## Pdp (GM14286p) in Drosophila melanogaster

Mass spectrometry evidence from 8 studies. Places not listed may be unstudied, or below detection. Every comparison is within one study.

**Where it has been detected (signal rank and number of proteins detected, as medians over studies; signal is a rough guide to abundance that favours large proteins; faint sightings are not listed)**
• flight muscle	rank 1300 of 2200 (1 study)
• head	rank 2300 of 5300 (3 studies, 1200 to 2300)
• testis	rank 3200 of 5700 (1 study)
• prepupa	rank 4200 of 6900 (1 study)

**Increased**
• dissected guts of adult male Drosophila melanogaster; P. entomophila infection (6 h) vs uninfected: 3.3x (n=5)
• dissected guts of adult male Drosophila melanogaster; P. entomophila infection (16 h) vs uninfected: 4.2x (n=5)
• dissected guts of adult female Drosophila melanogaster; P. entomophila infection (16 h) vs uninfected: 5.6x (n=5)

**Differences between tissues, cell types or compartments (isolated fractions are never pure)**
• Drosophila melanogaster; jump muscle vs flight muscle: 2.1x lower (n=2)